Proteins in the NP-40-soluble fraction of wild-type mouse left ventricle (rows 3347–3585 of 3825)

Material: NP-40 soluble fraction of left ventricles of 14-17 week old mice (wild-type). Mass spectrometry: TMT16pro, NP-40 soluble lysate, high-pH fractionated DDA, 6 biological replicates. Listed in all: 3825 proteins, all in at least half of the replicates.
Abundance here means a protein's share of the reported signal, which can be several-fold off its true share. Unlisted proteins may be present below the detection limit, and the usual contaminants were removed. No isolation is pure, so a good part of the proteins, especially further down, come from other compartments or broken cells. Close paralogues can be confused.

3347. Heatr3 – HEAT repeat-containing protein 3 [Q8BQM4]	6.6 ppm
3348. Farp1 – FERM, ARHGEF and pleckstrin domain-containing protein 1 [F8VPU2]	6.6 ppm
3349. Eefsec – Selenocysteine-specific elongation factor [Q9JHW4]	6.6 ppm
3350. Ptms – Parathymosin [Q9D0J8]	6.6 ppm
3351. Ranbp9 – Ran-binding protein 9 [P69566]	6.6 ppm
3352. Arfgap1 – ADP-ribosylation factor GTPase-activating protein 1 [Q9EPJ9]	6.6 ppm
3353. Eps8 – Epidermal growth factor receptor kinase substrate 8 [Q08509]	6.6 ppm
3354. Clta – Clathrin light chain A [O08585]	6.6 ppm
3355. Tbc1d5 – TBC1 domain family member 5 [Q80XQ2]	6.6 ppm
3356. Vac14 – Protein VAC14 homolog [Q80WQ2]	6.6 ppm
3357. Alas1 – 5-aminolevulinate synthase, non-specific, mitochondrial [Q8VC19]	6.6 ppm
3358. Kptn – KICSTOR complex protein kaptin [Q8VCX6]	6.6 ppm
3359. Fmo5 – Flavin-containing monooxygenase 5 [P97872]	6.5 ppm
3360. Riok1 – Serine/threonine-protein kinase RIO1 [Q922Q2]	6.5 ppm
3361. Tbl2 – Transducin beta-like protein 2 [Q9R099]	6.5 ppm
3362. Xpo5 – Exportin-5 [Q924C1]	6.5 ppm
3363. Inpp5j – Phosphatidylinositol 4,5-bisphosphate 5-phosphatase A [P59644]	6.5 ppm
3364. Chl1 – Neural cell adhesion molecule L1-like protein [P70232]	6.5 ppm
3365. Ifi204 – Interferon-activable protein 204 [P0DOV2]	6.4 ppm
3366. C2 – Complement C2 [P21180]	6.4 ppm
3367. Gba1 – Lysosomal acid glucosylceramidase [P17439]	6.4 ppm
3368. Borcs6 – BLOC-1-related complex subunit 6 [Q9D6W8]	6.4 ppm
3369. Brd2 – Bromodomain-containing protein 2 [Q7JJ13]	6.4 ppm
3370. Eif6 – Eukaryotic translation initiation factor 6 [O55135]	6.4 ppm
3371. Galnt2 – Polypeptide N-acetylgalactosaminyltransferase 2 [Q6PB93]	6.4 ppm
3372. Tbce – Tubulin-specific chaperone E [Q8CIV8]	6.4 ppm
3373. Arvcf – Splicing regulator ARVCF [P98203]	6.4 ppm
3374. Pard3 – Partitioning defective 3 homolog [Q99NH2]	6.4 ppm
3375. Arhgap29 – Rho GTPase-activating protein 29 [Q8CGF1]	6.4 ppm
3376. Upp1 – Uridine phosphorylase 1 [P52624]	6.3 ppm
3377. Sdcbp – Syntenin-1 [O08992]	6.3 ppm
3378. Aplp2 – Amyloid beta precursor like protein 2 [Q06335]	6.3 ppm
3379. Mdc1 – Mediator of DNA damage checkpoint protein 1 [Q5PSV9]	6.3 ppm
3380. Fnta – Protein farnesyltransferase/geranylgeranyltransferase type-1 subunit alpha [Q61239]	6.3 ppm
3381. Tubb6 – Tubulin beta-6 chain [Q922F4]	6.2 ppm
3382. Matn2 – Matrilin-2 [O08746]	6.2 ppm
3383. Klhl22 – Kelch-like protein 22 [Q99JN2]	6.2 ppm
3384. Igkv4-63 – Immunoglobulin kappa variable 4-63 [A0A075B5M1]	6.2 ppm
3385. Arhgef5 – Rho guanine nucleotide exchange factor 5 [E9Q7D5]	6.1 ppm
3386. Rbbp9 – Serine hydrolase RBBP9 [O88851]	6.1 ppm
3387. Fto – Alpha-ketoglutarate-dependent dioxygenase FTO [Q8BGW1]	6.1 ppm
3388. Fyn – Tyrosine-protein kinase Fyn [P39688]	6.1 ppm
3389. Cryzl2 – Quinone oxidoreductase-like protein 2 [Q3UNZ8]	6.1 ppm
3390. Gsta3 – Glutathione S-transferase A3 [P30115]	6.1 ppm
3391. Hgfac – Hepatocyte growth factor activator serine protease [Q9R098]	6.1 ppm
3392. Mpst – 3-mercaptopyruvate sulfurtransferase [Q99J99]	6.1 ppm
3393. Slc3a2 – Amino acid transporter heavy chain SLC3A2 [P10852]	6.1 ppm
3394. Nfu1 – NFU1 iron-sulfur cluster scaffold homolog, mitochondrial [Q9QZ23]	6.1 ppm
3395. Adamtsl2 – ADAMTS-like protein 2 [Q7TSK7]	6.1 ppm
3396. Prpf31 – U4/U6 small nuclear ribonucleoprotein Prp31 [Q8CCF0]	6.1 ppm
3397. Ldlrap1 – Low density lipoprotein receptor adapter protein 1 [Q8C142]	6 ppm
3398. Acad10 – Acyl-CoA dehydrogenase family member 10 [Q8K370]	6 ppm
3399. Sarnp – SAP domain-containing ribonucleoprotein [Q9D1J3]	6 ppm
3400. Hip1r – Huntingtin-interacting protein 1-related protein [Q9JKY5]	6 ppm
3401. Ndrg4 – Protein NDRG4 [Q8BTG7]	6 ppm
3402. C1qa – Complement C1q subcomponent subunit A [P98086]	6 ppm
3403. Pgam5 – Serine/threonine-protein phosphatase PGAM5, mitochondrial [Q8BX10]	6 ppm
3404. Rad21 – Double-strand-break repair protein rad21 homolog [Q61550]	6 ppm
3405. Mtmr2 – Phosphatidylinositol-3,5-bisphosphate 3-phosphatase MTMR2 [Q9Z2D1]	6 ppm
3406. Arhgap5 – Rho GTPase-activating protein 5 [P97393]	6 ppm
3407. Rbl2 – Retinoblastoma-like protein 2 [Q64700]	5.9 ppm
3408. Gfus – GDP-L-fucose synthase [P23591]	5.9 ppm
3409. Naa50 – N-alpha-acetyltransferase 50 [Q6PGB6]	5.9 ppm
3410. Epha4 – Ephrin type-A receptor 4 [Q03137]	5.9 ppm
3411. Atp9b – Probable phospholipid-transporting ATPase IIB [P98195]	5.9 ppm
3412. Trmt1 – tRNA (guanine(26)-N(2))-dimethyltransferase [Q3TX08]	5.9 ppm
3413. Dmap1 – DNA methyltransferase 1-associated protein 1 [Q9JI44]	5.9 ppm
3414. Ahcyl2 – Putative adenosylhomocysteinase 3 [Q68FL4]	5.9 ppm
3415. Nhlrc1 – E3 ubiquitin-protein ligase NHLRC1 [Q8BR37]	5.9 ppm
3416. Ddx3y – ATP-dependent RNA helicase DDX3Y [Q62095]	5.9 ppm
3417. Prpsap2 – Phosphoribosyl pyrophosphate synthase-associated protein 2 [Q8R574]	5.9 ppm
3418. Slain2 – SLAIN motif-containing protein 2 [Q8CI08]	5.9 ppm
3419. Sf1 – Splicing factor 1 [Q64213]	5.8 ppm
3420. Iah1 – Isoamyl acetate-hydrolyzing esterase 1 homolog [Q9DB29]	5.8 ppm
3421. Golim4 – Golgi integral membrane protein 4 [Q8BXA1]	5.8 ppm
3422. Fhip1b – FHF complex subunit HOOK-interacting protein 1B [Q3U2I3]	5.8 ppm
3423. Sdhaf1 – Succinate dehydrogenase assembly factor 1, mitochondrial [Q3U276]	5.8 ppm
3424. D8Ertd738e – Leydig cell tumor 10 kDa protein homolog [Q8R1F0]	5.8 ppm
3425. Maged1 – Melanoma-associated antigen D1 [Q9QYH6]	5.8 ppm
3426. Uprt – Uracil phosphoribosyltransferase homolog [B1AVZ0]	5.7 ppm
3427. Ncbp3 – Nuclear cap-binding protein subunit 3 [Q8BZR9]	5.7 ppm
3428. Ddx28 – Probable ATP-dependent RNA helicase DDX28 [Q9CWT6]	5.7 ppm, found in 5 of 6
3429. Parp10 – Protein mono-ADP-ribosyltransferase PARP10 [Q8CIE4]	5.7 ppm
3430. Wrnip1 – ATPase WRNIP1 [Q91XU0]	5.7 ppm
3431. Wdr41 – WD repeat-containing protein 41 [Q3UDP0]	5.6 ppm
3432. Ppil2 – RING-type E3 ubiquitin-protein ligase PPIL2 [Q9D787]	5.6 ppm
3433. Iap – IgE-binding protein [P03975]	5.6 ppm
3434. Map7 – Ensconsin [O88735]	5.6 ppm
3435. Mark1 – Serine/threonine-protein kinase MARK1 [Q8VHJ5]	5.6 ppm
3436. Kifc3 – Kinesin-like protein KIFC3 [O35231]	5.6 ppm
3437. Tagln – Transgelin [P37804]	5.5 ppm
3438. Phactr2 – Phosphatase and actin regulator [B1AVP0]	5.5 ppm
3439. Dcaf1 – DDB1- and CUL4-associated factor 1 [Q80TR8]	5.5 ppm
3440. Lrrc14b – Leucine-rich repeat-containing protein 14B [Q3UJB3]	5.5 ppm
3441. Q9D937 – Uncharacterized protein C11orf98 homolog	5.5 ppm
3442. Ilkap – Integrin-linked kinase-associated serine/threonine phosphatase 2C [Q8R0F6]	5.4 ppm
3443. Myo6 – Unconventional myosin-VI [Q64331]	5.4 ppm
3444. Crip1 – Cysteine-rich protein 1 [P63254]	5.4 ppm
3445. Pold3 – DNA polymerase delta subunit 3 [Q9EQ28]	5.4 ppm
3446. Acbd5 – Acyl-CoA-binding domain-containing protein 5 [Q5XG73]	5.4 ppm
3447. Caskin2 – Caskin-2 [Q8VHK1]	5.4 ppm
3448. Slc2a1 – Solute carrier family 2, facilitated glucose transporter member 1 [P17809]	5.3 ppm
3449. Pptc7 – Protein phosphatase PTC7 homolog [Q6NVE9]	5.3 ppm
3450. Mical2 – [F-actin]-monooxygenase MICAL2 [Q8BML1]	5.3 ppm
3451. Trio – Triple functional domain protein [Q0KL02]	5.3 ppm
3452. Tead1 – Transcriptional enhancer factor TEF-1 [P30051]	5.3 ppm
3453. Tspan9 – Tetraspanin-9 [Q8BJU2]	5.3 ppm
3454. Csrp2 – Cysteine and glycine-rich protein 2 [P97314]	5.3 ppm
3455. Exoc6 – Exocyst complex component 6 [Q8R313]	5.3 ppm
3456. Rasal2 – RAS protein activator-like 2 [E9PW37]	5.3 ppm
3457. Ebna1bp2 – Probable rRNA-processing protein EBP2 [Q9D903]	5.3 ppm
3458. Dnlz – DNL-type zinc finger protein [Q9D113]	5.2 ppm
3459. Specc1l – Cytospin-A [Q2KN98]	5.2 ppm
3460. Zyg11b – Protein zyg-11 homolog B [Q3UFS0]	5.2 ppm
3461. Rsl1d1 – Ribosomal L1 domain-containing protein 1 [Q8BVY0]	5.2 ppm
3462. Usp8 – Ubiquitin carboxyl-terminal hydrolase 8 [Q80U87]	5.2 ppm
3463. Arap3 – Arf-GAP with Rho-GAP domain, ANK repeat and PH domain-containing protein 3 [Q8R5G7]	5.2 ppm
3464. Ints1 – Integrator complex subunit 1 [Q6P4S8]	5.2 ppm
3465. Prkch – Protein kinase C eta type [P23298]	5.2 ppm
3466. Anapc7 – Anaphase-promoting complex subunit 7 [Q9WVM3]	5.2 ppm
3467. Ext2 – Exostosin-2 [P70428]	5.1 ppm
3468. Tex10 – Testis-expressed protein 10 [Q3URQ0]	5.1 ppm
3469. Psmb8 – Proteasome subunit beta type-8 [P28063]	5.1 ppm
3470. Myo1d – Unconventional myosin-Id [Q5SYD0]	5.1 ppm
3471. Sp100 – Nuclear autoantigen Sp-100 [O35892]	5.1 ppm
3472. Hibadh – 3-hydroxyisobutyrate dehydrogenase, mitochondrial [Q99L13]	5.1 ppm
3473. Hspa14 – Heat shock 70 kDa protein 14 [Q99M31]	5.1 ppm
3474. Prmt7 – Protein arginine N-methyltransferase 7 [Q922X9]	5.1 ppm
3475. Terf2 – Telomeric repeat-binding factor 2 [O35144]	5.1 ppm
3476. Phkg2 – Phosphorylase b kinase gamma catalytic chain, liver/testis isoform [Q9DB30]	5.1 ppm
3477. Smarcd3 – SWI/SNF-related matrix-associated actin-dependent regulator of chromatin subfamily D member 3 [Q6P9Z1]	5.1 ppm
3478. Wdtc1 – WD and tetratricopeptide repeats protein 1 [Q80ZK9]	5.1 ppm
3479. Ndufb8 – NADH dehydrogenase [ubiquinone] 1 beta subcomplex subunit 8, mitochondrial [Q9D6J5]	5 ppm
3480. Sema7a – Semaphorin-7A [Q9QUR8]	5 ppm
3481. Erp29 – Endoplasmic reticulum resident protein 29 [P57759]	5 ppm
3482. Gstm4 – Glutathione S-transferase Mu 4 [Q8R5I6]	5 ppm
3483. Nup85 – Nuclear pore complex protein Nup85 [Q8R480]	5 ppm
3484. Irs1 – Insulin receptor substrate 1 [P35569]	5 ppm
3485. Pter – N-acetyltaurine hydrolase [Q60866]	5 ppm
3486. Btrc – F-box/WD repeat-containing protein 1A [Q3ULA2]	5 ppm
3487. Rfc2 – Replication factor C subunit 2 [Q9WUK4]	5 ppm
3488. Vcam1 – Vascular cell adhesion protein 1 [P29533]	5 ppm
3489. Ubl4a – Ubiquitin-like protein 4A [P21126]	4.9 ppm, found in 5 of 6
3490. Mlf2 – Myeloid leukemia factor 2 [Q99KX1]	4.9 ppm
3491. Pcm1 – Pericentriolar material 1 protein [Q9R0L6]	4.9 ppm
3492. Thoc2 – THO complex subunit 2 [B1AZI6]	4.9 ppm
3493. Ubr1 – E3 ubiquitin-protein ligase UBR1 [O70481]	4.9 ppm
3494. Dnm1 – Dynamin-1 [P39053]	4.9 ppm
3495. Itpr1 – Inositol 1,4,5-trisphosphate-gated calcium channel ITPR1 [P11881]	4.9 ppm
3496. Camk1 – Calcium/calmodulin-dependent protein kinase type 1 [Q91YS8]	4.9 ppm
3497. Pdxp – Chronophin [P60487]	4.9 ppm
3498. Taok2 – Serine/threonine-protein kinase TAO2 [Q6ZQ29]	4.9 ppm
3499. Tgfbi – Transforming growth factor-beta-induced protein ig-h3 [P82198]	4.9 ppm
3500. Prelp – Prolargin [Q9JK53]	4.9 ppm
3501. Gga2 – ADP-ribosylation factor-binding protein GGA2 [Q6P5E6]	4.9 ppm
3502. Fgl2 – Fibroleukin [P12804]	4.9 ppm
3503. Septin6 – Septin-6 [Q9R1T4]	4.9 ppm
3504. Pi4k2a – Phosphatidylinositol 4-kinase type 2-alpha [Q2TBE6]	4.8 ppm
3505. Pik3cb – Phosphatidylinositol 4,5-bisphosphate 3-kinase catalytic subunit beta isoform [Q8BTI9]	4.8 ppm
3506. Hmgn3 – High mobility group nucleosome-binding domain-containing protein 3 [Q9DCB1]	4.8 ppm
3507. Smg8 – Nonsense-mediated mRNA decay factor SMG8 [Q8VE18]	4.8 ppm
3508. Trip6 – Thyroid receptor-interacting protein 6 [Q9Z1Y4]	4.8 ppm
3509. Usp16 – Ubiquitin carboxyl-terminal hydrolase 16 [Q99LG0]	4.8 ppm
3510. Tubgcp2 – Gamma-tubulin complex component 2 [Q921G8]	4.8 ppm
3511. Myo10 – Unconventional myosin-X [F8VQB6]	4.8 ppm
3512. Ago4 – Protein argonaute-4 [Q8CJF8]	4.8 ppm
3513. Cdk5 – Cyclin-dependent kinase 5 [P49615]	4.8 ppm
3514. Preb – Guanine nucleotide-exchange factor SEC12 [Q9WUQ2]	4.7 ppm
3515. Ppp2r2d – Serine/threonine-protein phosphatase 2A 55 kDa regulatory subunit B delta isoform [Q925E7]	4.7 ppm
3516. Cope – Coatomer subunit epsilon [O89079]	4.7 ppm
3517. Tbl1x – F-box-like/WD repeat-containing protein TBL1X [Q9QXE7]	4.7 ppm
3518. Nes – Nestin [Q6P5H2]	4.7 ppm
3519. Olfml3 – Olfactomedin-like protein 3 [Q8BK62]	4.7 ppm
3520. Inpp4b – Type II inositol 3,4-bisphosphate 4-phosphatase [Q6P1Y8]	4.6 ppm
3521. U2surp – U2 snRNP-associated SURP motif-containing protein [Q6NV83]	4.6 ppm
3522. Dnajb2 – DnaJ homolog subfamily B member 2 [Q9QYI5]	4.6 ppm
3523. Ptpn9 – Tyrosine-protein phosphatase non-receptor type 9 [O35239]	4.6 ppm
3524. Pex14 – Peroxisomal membrane protein PEX14 [Q9R0A0]	4.6 ppm
3525. Rel – Proto-oncogene c-Rel [P15307]	4.6 ppm
3526. Mlkl – Mixed lineage kinase domain-like protein [Q9D2Y4]	4.6 ppm
3527. Glul – Glutamine synthetase [P15105]	4.6 ppm
3528. Sipa1 – Signal-induced proliferation-associated protein 1 [P46062]	4.6 ppm
3529. Anks1a – Ankyrin repeat and SAM domain-containing protein 1A [P59672]	4.5 ppm
3530. Pebp1 – Phosphatidylethanolamine-binding protein 1 [P70296]	4.5 ppm
3531. Tcea1 – Transcription elongation factor A protein 1 [P10711]	4.5 ppm
3532. Cyp27a1 – Sterol 26-hydroxylase, mitochondrial [Q9DBG1]	4.5 ppm
3533. Rb1cc1 – RB1-inducible coiled-coil protein 1 [Q9ESK9]	4.5 ppm
3534. Ubac2 – Ubiquitin-associated domain-containing protein 2 [Q8R1K1]	4.5 ppm
3535. H6pd – GDH/6PGL endoplasmic bifunctional protein [Q8CFX1]	4.5 ppm
3536. Gramd4 – GRAM domain-containing protein 4 [Q8CB44]	4.5 ppm
3537. Xiap – E3 ubiquitin-protein ligase XIAP [Q60989]	4.5 ppm
3538. Cnst – Consortin [Q8CBC4]	4.5 ppm
3539. Man1a1 – Mannosyl-oligosaccharide 1,2-alpha-mannosidase IA [P45700]	4.5 ppm
3540. Arhgap31 – Rho GTPase-activating protein 31 [A6X8Z5]	4.5 ppm
3541. Dab2 – Disabled homolog 2 [P98078]	4.5 ppm
3542. Wwc2 – Protein WWC2 [Q6NXJ0]	4.5 ppm
3543. Synm – Synemin [Q70IV5]	4.5 ppm
3544. Vamp7 – Vesicle-associated membrane protein 7 [P70280]	4.4 ppm
3545. Zbtb20 – Zinc finger and BTB domain-containing protein 20 [Q8K0L9]	4.4 ppm
3546. Ints4 – Integrator complex subunit 4 [Q8CIM8]	4.4 ppm
3547. Yy1 – Transcriptional repressor protein YY1 [Q00899]	4.4 ppm
3548. Pcif1 – mRNA (2'-O-methyladenosine-N(6)-)-methyltransferase [P59114]	4.4 ppm
3549. Commd2 – COMM domain-containing protein 2 [Q8BXC6]	4.4 ppm
3550. Aida – Axin interactor, dorsalization-associated protein [Q8C4Q6]	4.4 ppm
3551. Grb10 – Growth factor receptor-bound protein 10 [Q60760]	4.4 ppm
3552. Stx8 – Syntaxin-8 [O88983]	4.4 ppm
3553. Vasp – Vasodilator-stimulated phosphoprotein [P70460]	4.4 ppm
3554. Ube2z – Ubiquitin-conjugating enzyme E2 Z [Q3UE37]	4.4 ppm
3555. Igkv3-7 – Immunoglobulin kappa variable 3-7 [A0A075B5N9]	4.4 ppm
3556. Comtd1 – Catechol O-methyltransferase domain-containing protein 1 [Q8BIG7]	4.4 ppm
3557. Ubfd1 – Ubiquitin domain-containing protein UBFD1 [Q78JW9]	4.3 ppm
3558. Dpp4 – Dipeptidyl peptidase 4 [P28843]	4.3 ppm
3559. Pxk – PX domain-containing protein kinase-like protein [Q8BX57]	4.3 ppm
3560. Znf207 – BUB3-interacting and GLEBS motif-containing protein ZNF207 [Q9JMD0]	4.3 ppm
3561. Nup214 – Nuclear pore complex protein Nup214 [Q80U93]	4.3 ppm
3562. Abtb2 – Ankyrin repeat and BTB/POZ domain-containing protein 2 [Q7TQI7]	4.3 ppm
3563. Nf1 – Neurofibromin [Q04690]	4.3 ppm
3564. Csnk2a2 – Casein kinase II subunit alpha' [O54833]	4.3 ppm
3565. Mrm3 – rRNA methyltransferase 3, mitochondrial [Q5ND52]	4.3 ppm
3566. Smoc2 – SPARC-related modular calcium-binding protein 2 [Q8CD91]	4.2 ppm
3567. Trim16 – Tripartite motif-containing protein 16 [Q99PP9]	4.2 ppm
3568. Hmgcs1 – Hydroxymethylglutaryl-CoA synthase, cytoplasmic [Q8JZK9]	4.2 ppm
3569. Uhrf1bp1 – UHRF1 (ICBP90)-binding protein 1 [B2KF50]	4.2 ppm
3570. Lgals3bp – Galectin-3-binding protein [Q07797]	4.2 ppm
3571. Eppk1 – Epiplakin [Q8R0W0]	4.2 ppm
3572. Tex264 – Testis-expressed protein 264 homolog [E9Q137]	4.2 ppm
3573. Rnf31 – E3 ubiquitin-protein ligase RNF31 [Q924T7]	4.2 ppm
3574. Abcd2 – ATP-binding cassette sub-family D member 2 [Q61285]	4.2 ppm
3575. Wdr24 – GATOR2 complex protein WDR24 [Q8CFJ9]	4.2 ppm
3576. Fbxo6 – F-box only protein 6 [Q9QZN4]	4.2 ppm
3577. Fam98b – Protein FAM98B [Q80VD1]	4.1 ppm
3578. B4gat1 – Beta-1,4-glucuronyltransferase 1 [Q8BWP8]	4.1 ppm
3579. Ppp4r3a – Serine/threonine-protein phosphatase 4 regulatory subunit 3A [Q6P2K6]	4.1 ppm
3580. Nsun5 – 28S rRNA (cytosine-C(5))-methyltransferase [Q8K4F6]	4.1 ppm
3581. Cobl – Protein cordon-bleu [Q5NBX1]	4.1 ppm
3582. Dennd1a – DENN domain-containing protein 1A [Q8K382]	4 ppm
3583. Rbm8a – RNA-binding protein 8A [Q9CWZ3]	4 ppm
3584. Qki – KH domain-containing RNA-binding protein QKI [Q9QYS9]	4 ppm
3585. Smg6 – Telomerase-binding protein EST1A [P61406]	4 ppm